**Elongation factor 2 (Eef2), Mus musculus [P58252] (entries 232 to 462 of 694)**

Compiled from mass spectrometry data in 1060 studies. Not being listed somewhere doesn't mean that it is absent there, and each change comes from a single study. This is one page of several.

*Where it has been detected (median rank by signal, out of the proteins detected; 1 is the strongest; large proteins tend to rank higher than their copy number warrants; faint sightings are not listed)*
• KP-1 cells  #95 of 3600 (1 study)
• prefrontal cortex  #120 of 5600 (4 studies, 50 to 180)
• colon tuft cells  #46 of 830 (1 study)
• glomerulus  #100 of 4200 (5 studies, 39 to 370)
• rectus femoris muscle  #84 of 2700 (1 study)
• 2-cell embryo  #70 of 1800 (2 studies, 67 to 73)
• metaphase II oocytes  #66 of 1600 (1 study)
• oocytes  #73 of 2000 (9 studies, middle half 63 to 91)
• blood myeloid cells  #130 of 6000 (1 study)
• 1-cell embryo  #74 of 2000 (2 studies, 67 to 81)
• kidney tubules  #130 of 6100 (2 studies, 110 to 150)
• liver  #110 of 4300 (100 studies, middle half 56 to 170)
• colonic mucus  #66 of 1500 (1 study)
• J774A.1 macrophages  #17 of 98 (1 study)
• small intestine  #120 of 5200 (3 studies, 52 to 270)
• kidney  #120 of 4600 (29 studies, middle half 70 to 220)
• suprachiasmatic nucleus  #67 of 1500 (1 study)
• colon enterocytes  #67 of 1500 (1 study)
• ear dermis  #77 of 2000 (1 study)
• bone marrow-derived macrophages (Mus musculus with Mycobacterium avium)  #81 of 2100 (1 study)
• type II pneumocytes  #71 of 1600 (1 study)
• hematopoietic progenitor cells  #140 of 6600 (1 study)
• nucleus pulposus  #120 of 4300 (1 study)
• peripheral nerve  #97 of 2900 (1 study)
• RIL-175 cells  #78 of 1900 (1 study)
• saliva  #94 of 2700 (1 study)
• urinary catheter (Mus musculus with Enterococcus faecalis)  #22 of 140 (1 study)
• forebrain  #130 of 4700 (2 studies, 81 to 180)
• periodontal ligament  #43 of 500 (1 study)
• round spermatids  #150 of 6100 (2 studies, 62 to 240)
• full-grown oocytes  #110 of 3200 (2 studies, 61 to 160)
• left atrium  #140 of 5300 (2 studies, 92 to 200)
• right atrium  #150 of 5500 (2 studies, 90 to 200)
• hippocampal neurons  #170 of 7300 (2 studies, 140 to 200)
• intestinal epithelial cells  #170 of 7300 (1 study)
• subcutaneous adipose tissue  #160 of 6200 (2 studies, 150 to 170)
• tendon  #99 of 2300 (3 studies, 28 to 300)
• back skin dermis  #90 of 1900 (1 study)
• extensor digitorum longus muscle  #120 of 3400 (2 studies, 54 to 190)
• midbrain  #150 of 5100 (1 study)
• cochlea  #76 of 1300 (1 study)
• triceps brachii muscle  #95 of 2000 (1 study)
• cornea  #69 of 1000 (2 studies, 67 to 71)
• oocytes and preimplantation embryos  #110 of 2600 (1 study)
• brain  #150 of 4400 (47 studies, middle half 100 to 300)
• abscess interface (Mus musculus with Staphylococcus aureus)  #110 of 2200 (1 study)
• ventral tegmental area  #130 of 3200 (1 study)
• visceral adipose tissue  #180 of 6300 (2 studies, 130 to 240)
• skeletal muscle  #130 of 3200 (17 studies, middle half 60 to 180)
• thalamus  #170 of 5200 (2 studies, 120 to 220)
• small intestine epithelium  #160 of 4200 (2 studies, 130 to 180)
• cerebral cortex  #160 of 4400 (16 studies, middle half 79 to 210)
• prostate  #140 of 3100 (2 studies, 130 to 140)
• neural retina  #190 of 6200 (2 studies, 130 to 260)
• cortical GFP-negative cells  #160 of 3900 (2 studies, 96 to 220)
• peritoneal macrophages  #200 of 6800 (1 study)
• inhibitory forebrain neurons  #160 of 3800 (1 study)
• Hepa 1-6 cells  #200 of 6100 (2 studies, 57 to 340)
• kidney abscess (Mus musculus with Staphylococcus aureus)  #120 of 2100 (1 study)
• aortic arch  #110 of 1700 (3 studies, 76 to 140)
• pancreatic beta cells  #140 of 2700 (2 studies, 82 to 190)
• splenic red pulp macrophages  #210 of 6400 (1 study)
• Hoxb8-derived neutrophils  #160 of 3900 (1 study)
• cornea (Mus musculus with Homo sapiens)  #76 of 830 (1 study)
• hippocampus  #170 of 4100 (48 studies, middle half 140 to 300)
• heart infarct border zone  #150 of 2900 (1 study)
• sciatic nerve  #170 of 3900 (4 studies, 27 to 420)
• heart  #160 of 3300 (39 studies, middle half 120 to 250)
• brown adipose tissue  #180 of 3800 (12 studies, middle half 86 to 240)
• subcutaneous white adipose tissue  #220 of 6100 (3 studies, 75 to 380)
• gonadal white adipocytes  #250 of 7600 (1 study)
• cortex  #150 of 2500 (5 studies, 85 to 580)
• gonadal adipose tissue  #240 of 6400 (1 study)
• sperm  #190 of 4200 (3 studies, 160 to 620)
• left ventricle  #200 of 4600 (7 studies, 90 to 270)
• mixed forebrain culture  #180 of 3300 (1 study)
• right ventricle  #210 of 4800 (4 studies, 110 to 270)
• medial prefrontal cortex  #160 of 2400 (1 study)
• thoracic aorta  #210 of 4400 (2 studies, 140 to 280)
• skeletal muscle endothelial cells  #93 of 810 (1 study)
• corpus callosum  #240 of 5100 (2 studies, 160 to 320)
• striatum  #230 of 4700 (11 studies, middle half 150 to 370)
• primary hepatocytes  #230 of 4900 (2 studies, 110 to 360)
• heart left ventricle  #170 of 2500 (8 studies, middle half 100 to 180)
• intestinal crypt (Paneth cell-enriched)  #110 of 1000 (1 study)
• retina  #190 of 3000 (16 studies, middle half 89 to 310)
• aorta  #180 of 2800 (6 studies, 100 to 230)
• circle of Willis  #220 of 4000 (1 study)
• forebrain excitatory neurons  #240 of 4700 (1 study)
• spinal cord  #200 of 3300 (6 studies, 150 to 390)
• muscle-tendon junction  #210 of 3400 (1 study)
• astrocytes  #300 of 6800 (2 studies, 100 to 510)
• adipose tissue  #300 of 6500 (1 study)
• gastrocnemius muscle  #180 of 2300 (8 studies, middle half 130 to 200)
• frontal cortex  #240 of 4200 (3 studies, 93 to 340)
• mini-oocytes  #290 of 6000 (1 study)
• feces (microbial community with Mus musculus)  #100 of 750 (1 study)
• aortic root  #190 of 2400 (1 study)
• soleus muscle  #200 of 2700 (9 studies, middle half 150 to 250)
• lung endothelial cells  #120 of 900 (1 study)
• hepatocytes  #250 of 3900 (5 studies, 38 to 1100)
• intestinal juice  #76 of 360 (1 study)
• heart endothelial cells  #120 of 820 (1 study)
• humerus  #63 of 240 (1 study)
• tibialis anterior muscle  #180 of 1900 (4 studies, 100 to 210)
• amniotic fluid  #94 of 530 (1 study)
• quadriceps muscle  #230 of 3100 (3 studies, 76 to 310)
• brainstem  #300 of 5000 (2 studies, 150 to 450)
• dentate gyrus  #260 of 3800 (2 studies, 190 to 340)
• seminal vesicle  #100 of 560 (1 study)
• femur  #260 of 3700 (2 studies, 91 to 440)
• cerebellum  #260 of 3500 (12 studies, middle half 120 to 310)
• cardiomyocytes  #180 of 1600 (4 studies, 130 to 550)
• intestinal villus  #140 of 1000 (1 study)
• motor cortex  #210 of 2100 (1 study)
• ventral mesencephalon  #180 of 1500 (1 study)
• Purkinje cells  #250 of 2600 (1 study)
• tear fluid  #170 of 1300 (2 studies, 140 to 200)
• small mesenteric artery  #160 of 1100 (1 study)
• bone marrow myeloid cells  #84 of 300 (1 study)
• bronchoalveolar lavage fluid  #160 of 1100 (3 studies, 46 to 330)
• kidney cortex  #210 of 1700 (2 studies, 190 to 220)
• trachea  #190 of 1300 (1 study)
• hypothalamus  #340 of 3900 (9 studies, middle half 240 to 510)
• superior mesenteric artery  #280 of 2400 (1 study)
• nucleus accumbens  #230 of 1700 (4 studies, 170 to 250)
• medial forebrain bundle  #220 of 1500 (1 study)
• dentate gyrus granule cell layer  #370 of 3700 (1 study)
• caudate putamen  #240 of 1500 (1 study)
• hippocampal CA pyramidal cell layer  #390 of 3800 (1 study)
• skeletal muscle fibers  #240 of 1500 (3 studies, 200 to 320)
• middle cerebral artery  #220 of 1100 (1 study)
• cecal submucosal edema  #300 of 2100 (1 study)
• urine  #240 of 1300 (2 studies, 200 to 280)
• carotid artery  #120 of 300 (1 study)
• myeloid-derived suppressor cells  #130 of 340 (1 study)
• intestinal dendritic cells  #170 of 580 (1 study)
• intestinal smooth muscle  #240 of 960 (1 study)
• Renca cells  #240 of 920 (1 study)
• brain interstitial fluid  #190 of 510 (1 study)
• ascites  #320 of 1500 (2 studies, 290 to 340)
• cone photoreceptors  #300 of 1100 (1 study)
• gonadal white adipose tissue  #300 of 1000 (1 study)
• renal proximal tubule cells  #420 of 2000 (1 study)
• liver-recruited macrophages  #720 of 4600 (1 study)
• cecal contents (microbial community with Mus musculus)  #480 of 1800 (1 study)
• rod photoreceptors  #380 of 1100 (1 study)
• cerebrospinal fluid  #510 of 1900 (4 studies, 380 to 560)
• blood plasma  #370 of 960 (7 studies, 130 to 800)
• blood plasma (Mus musculus with Candida albicans)  #270 of 450 (1 study)
• cerebral microvessels  #720 of 2300 (1 study)
• mammary xenograft tumor (Homo sapiens with Mus musculus)  #1500 of 8100 (1 study)
• feces  #670 of 990 (1 study)
• hippocampal graft (Homo sapiens with Mus musculus)  #2300 of 7600 (1 study)

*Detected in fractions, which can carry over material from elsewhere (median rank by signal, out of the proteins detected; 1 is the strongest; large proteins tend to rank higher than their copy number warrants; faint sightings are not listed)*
• neocortex, 80S ribosomes  #4 of 2200 (1 study)
• C2C12 cells, cytoplasm  #13 of 6900 (1 study)
• Renca cells, extracellular vesicles  #5 of 840 (1 study)
• MH-S cells, extracellular vesicles  #13 of 4300 (1 study)
• pancreatic cancer cells, culture medium  #11 of 2800 (1 study)
• mesothelial cells, cytosol  #14 of 4200 (1 study)
• embryonic stem cells, cytosol  #13 of 3300 (1 study)
• MC38 cells, culture medium  #10 of 1800 (1 study)
• small intestine, extracellular vesicles  #8 of 900 (1 study)
• hepatic stellate cells, cytosol  #16 of 3100 (1 study)
• bone marrow, cytoplasm  #25 of 7300 (1 study)
• J774 macrophages, light membranes  #17 of 3100 (1 study)
• small intestinal epithelial cells, cytosol  #24 of 4900 (1 study)
• embryonic fibroblasts, membranes  #21 of 3700 (1 study)
• primary myoblasts, cytoplasm  #22 of 3800 (1 study)
• cortical cultures, culture medium (Mus musculus with Human alphaherpesvirus 1)  #20 of 2600 (1 study)
• pancreas, soluble fraction  #26 of 4000 (1 study)
• mesothelial cells, membranes  #32 of 6000 (1 study)
• embryonic fibroblasts, cytoplasm  #19 of 2000 (1 study)
• liver, post-nuclear supernatant  #27 of 3800 (1 study)
• embryonic fibroblasts, chromatin gradient fraction 5  #11 of 570 (1 study)
• embryonic fibroblasts, culture medium  #22 of 2300 (2 studies, 12 to 32)
• 4T1 cells, extracellular vesicles  #17 of 1100 (1 study)
• SCLC cells, extracellular vesicles  #25 of 2300 (1 study)
• brain endothelial cells, culture medium  #24 of 2000 (1 study)
• cytotoxic T cells, culture medium  #18 of 1000 (1 study)
• gastrocnemius muscle, soluble fraction  #37 of 4300 (1 study)
• T-cell blasts, T-cell immunological synaptosomes  #34 of 3300 (1 study)
• Neuro-2a cells, soluble fraction  #21 of 1300 (1 study)
• testis, 80S ribosomes  #23 of 1400 (1 study)
• iKras PDAC cells, OOPS organic phase  #32 of 2600 (1 study)
• frontal cortex, synaptosomes  #35 of 3000 (1 study)
• RAW264.7 osteoclast-like cells, extracellular vesicles  #16 of 610 (1 study)
• dermal microvascular endothelial cells, extracellular vesicles  #38 of 3300 (1 study)
• TKE2 cells, extracellular vesicles  #23 of 1200 (1 study)
• epiblast stem cells, chromatin  #45 of 4000 (1 study)
• cancer-associated fibroblasts, culture medium  #42 of 3400 (1 study)
• cortical cultures, culture medium  #36 of 2500 (1 study)
• astrocytes, culture medium  #43 of 3400 (1 study)
• retina, membranes  #48 of 4200 (1 study)
• intestinal organoids, mitochondria  #40 of 2700 (1 study)
• embryonic stem cells, ribosome-associated proteins  #21 of 730 (1 study)
• hepatocytes, culture medium  #30 of 1400 (1 study)
• MIN6 cells, extracellular vesicles  #27 of 1100 (1 study)
• liver, extracellular vesicles  #31 of 1400 (1 study)
• Tm1 cells, culture medium  #26 of 940 (1 study)
• embryonic stem cells, ribosome pellet  #23 of 730 (1 study)
• RAW264.7 cells, culture medium  #23 of 680 (1 study)
• cytotoxic T cells, extracellular vesicles  #29 of 1100 (2 studies, 18 to 40)
• Melan-a cells, culture medium  #26 of 850 (1 study)
• bone marrow c-Kit+ cells, culture medium  #30 of 1000 (1 study)
• bone marrow-derived macrophages, culture medium  #34 of 1200 (1 study)
• 9091 pancreatic cancer cells, culture medium  #52 of 2700 (1 study)
• hepatic stellate cells, membranes  #63 of 3900 (1 study)
• blood plasma, extracellular vesicles  #40 of 1500 (1 study)
• macrophages, ribosomes  #39 of 1400 (1 study)
• C2C12 myotubes, culture medium  #36 of 1200 (1 study)
• bone marrow-derived macrophages, extracellular vesicles  #30 of 830 (1 study)
• stem cells, chromatin  #72 of 4300 (1 study)
• cortical neuron soma, soma  #84 of 5800 (1 study)
• lens, membranes  #20 of 330 (1 study)
• 4T1 cells, big extracellular vesicles  #28 of 620 (1 study)
• cortical neurons, membranes  #50 of 1900 (1 study)
• cortical neuron neurites, neurites  #77 of 4500 (1 study)
• small intestinal epithelial cells, membranes  #92 of 6400 (1 study)
• iKras PDAC cells, RNA-bound proteins (OOPS interface)  #57 of 2200 (1 study)
• liver, cytoplasm  #100 of 6600 (1 study)
• 4T1 cells, small extracellular vesicles  #73 of 3300 (2 studies, 42 to 100)
• embryonic fibroblasts, cell surface  #40 of 970 (2 studies, 10 to 70)
• T-cell blasts, exosomes  #74 of 3100 (1 study)
• spleen, integral membranes  #63 of 2200 (1 study)
• dermal fibroblasts, culture medium  #46 of 1200 (2 studies, 39 to 53)
• E0771 LM2 cells, plasma membrane  #80 of 3300 (1 study)
• pancreatic cancer cell lines, culture medium  #36 of 650 (1 study)
• embryonic stem cells, cell surface  #46 of 1000 (1 study)
• bone marrow neutrophils, neutrophil extracellular traps  #100 of 4600 (1 study)
• 4T1 cells, microvesicles  #32 of 460 (1 study)